Syne1 (Spectrin repeat containing nuclear envelope protein 1) in Rattus norvegicus

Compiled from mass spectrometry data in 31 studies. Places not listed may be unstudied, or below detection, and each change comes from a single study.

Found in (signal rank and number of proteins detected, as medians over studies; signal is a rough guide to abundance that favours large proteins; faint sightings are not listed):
  neurointermediate lobe of pituitary [no. 28 of 7400 (2 studies, 13 to 42)]
  spinal cord [no. 690 of 6700 (2 studies, 520 to 850)]
  blood [no. 330 of 1400 (1 study)]
  left atrium [no. 880 of 5600 (1 study)]
  right atrium [no. 940 of 5700 (1 study)]
  cardiomyocytes [no. 1000 of 5500 (1 study)]
  heart left ventricle [no. 890 of 3300 (2 studies, 830 to 940)]
  right ventricle [no. 1200 of 5300 (1 study)]
  left ventricle [no. 1300 of 5400 (1 study)]
  cerebellum molecular layer [no. 1300 of 5100 (1 study)]
  bone marrow mesenchymal stromal cells [no. 1700 of 7300 (1 study)]
  frontal cortex [no. 1600 of 5800 (2 studies, 970 to 2200)]
  hippocampus [no. 1600 of 5600 (3 studies, 1100 to 2900)]
  INS-1E cells [no. 2200 of 10000 (1 study)]
  cerebellar white matter [no. 1600 of 4900 (1 study)]
  heart [no. 1800 of 4600 (5 studies, 380 to 2800)]
  cardiomyocyte-neuron co-culture [no. 1600 of 2500 (1 study)]
  brain [no. 2100 of 3900 (1 study)]
  trigeminal ganglion [no. 2600 of 4800 (1 study)]
  atrial cardiomyocytes [no. 2800 of 4400 (1 study)]
  testis [no. 3400 of 5600 (1 study)]
  kidney [no. 4000 of 6200 (2 studies, 3500 to 4600)]
  glomerulus [no. 4100 of 6200 (1 study)]

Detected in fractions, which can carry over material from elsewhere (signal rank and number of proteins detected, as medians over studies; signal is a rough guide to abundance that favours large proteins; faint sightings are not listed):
  INS-1E cells, nucleus [no. 580 of 9300 (1 study)]
  frontal cortex, synaptosomes [no. 940 of 6700 (1 study)]
  INS-1E cells, membranes [no. 2500 of 9300 (1 study)]

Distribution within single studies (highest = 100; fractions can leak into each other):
  fractions of INS-1E cells: nucleus 100, whole 12, membranes 9, cytoplasm 5

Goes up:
  rat alveolar macrophage NR8383 cells; iE-DAP with CDX vs iE-DAP alone: 1.8× (n=4)

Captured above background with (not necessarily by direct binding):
  RFP-Trap pull-downs from neonatal rat ventricular myocytes; PDE3A1-mCherry pull-down vs mCherry alone: quantified only in PDE3A1 bait (n=3)

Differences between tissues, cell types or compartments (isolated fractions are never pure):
  Rattus norvegicus INS-1E cells; cytoplasm vs total lysate: 3.3× lower (n=3)
  Rattus norvegicus INS-1E cells; membrane fraction vs total lysate: 1.6× lower (n=3)
  Rattus norvegicus INS-1E cells; nucleus vs total lysate: 7.8× higher (n=3)
  heart tissue of rats; left atrium vs left ventricle: 1.6× higher (n=3)

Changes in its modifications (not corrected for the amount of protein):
  S8220 phosphorylation (A0A5P8DHN0): rat cardiac cells in an in vitro model of myocardial hypertrophy and fibrosis; myocardial hypertrophy and fibrosis model vs control: 2.1× lower (n=3)
  S8301 phosphorylation (A0A5P8DHN0): rat cardiac cells in an in vitro model of myocardial hypertrophy and fibrosis; myocardial hypertrophy and fibrosis model vs control: 2× lower (n=3)